Bos taurus Small ribosomal subunit protein uS10 (RPS20)

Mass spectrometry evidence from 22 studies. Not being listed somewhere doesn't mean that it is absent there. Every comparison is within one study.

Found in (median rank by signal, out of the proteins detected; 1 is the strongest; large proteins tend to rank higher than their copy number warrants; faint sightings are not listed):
endometrial epithelial cells: rank 160 of 1700 (1 study)
soft palate epithelial cells (Bos taurus with Foot-and-mouth disease virus): rank 220 of 2400 (1 study)
granulosa cells: rank 280 of 4100 (1 study)
testis: rank 310 of 4400 (1 study)
cumulus cells: rank 260 of 2100 (1 study)
anterior pituitary: rank 410 of 3800 (1 study)
blastocyst: rank 380 of 2200 (2 studies, 140 to 620)
myoblasts: rank 710 of 4800 (1 study)
MDBK cells: rank 620 of 3100 (1 study)
MDBK cells (Bos taurus with Caprine alphaherpesvirus 1): rank 640 of 3100 (1 study)
liver: rank 350 of 720 (1 study)
peripheral blood lymphocytes: rank 590 of 1900 (1 study)
submandibular gland: rank 870 of 3100 (1 study)
corpus luteum: rank 780 of 1700 (1 study)
skeletal muscle: rank 580 of 940 (1 study)
cerebral cortex: rank 850 of 1200 (1 study)
rumen epithelium: rank 1400 of 3000 (1 study)
kidney: rank 2000 of 5200 (1 study)

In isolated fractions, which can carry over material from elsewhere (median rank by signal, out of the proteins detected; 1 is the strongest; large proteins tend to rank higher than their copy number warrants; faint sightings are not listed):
uterine fluid, extracellular vesicles: rank 330 of 2100 (1 study)
liver, membranes: rank 260 of 1000 (1 study)
lens cortex, insoluble fraction: rank 320 of 1200 (1 study)

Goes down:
culture medium of knee articular cartilage explants from 1-2-week-old calves | TNFα/IL-6/sIL-6R cytokines vs untreated | 2.8-fold (n=3)
culture medium of knee articular cartilage explants from 1-2-week-old calves | dexamethasone vs untreated | 2.5-fold (n=3)
primary bovine myoblast lines derived from skeletal muscle and expanded in culture | conventional differentiation medium vs undifferentiated myoblasts in myoblast medium | 1.7-fold (n=2)

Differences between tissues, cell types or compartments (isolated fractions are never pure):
insoluble fraction of lens cortex fiber cells from bovine lenses | outer cortex region 1 vs outer cortex region 2 | 3-fold higher (n=4)
insoluble fraction of lens cortex fiber cells from bovine lenses | outer cortex region 2 vs inner cortex | 24-fold higher (n=4)